== G patch domain-containing protein 2-like (Gpatch2l), Mus musculus ==

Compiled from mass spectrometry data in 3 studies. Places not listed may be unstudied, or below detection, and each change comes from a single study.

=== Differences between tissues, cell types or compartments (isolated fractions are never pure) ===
- Mus musculus nucleus; oligodendrocyte nuclei vs neuronal nuclei: 3.3-fold higher (n=4)

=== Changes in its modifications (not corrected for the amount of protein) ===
- S86 phosphorylation (Q6PE65): mouse 3T3-L1 adipocytes differentiated in culture; dexamethasone vs untreated, both unstimulated: 4.3-fold higher (n=4)
- S88 phosphorylation (Q6PE65): Erk1-knockout, Erk2-null mouse embryonic stem cells expressing analogue-sensitive Erk2 Q103A and inducible cRAF-ErT2; 4OHT induction of cRAF-ErT2 (2 h) vs non-induced, both with DMSO: 1.3-fold lower (n=3)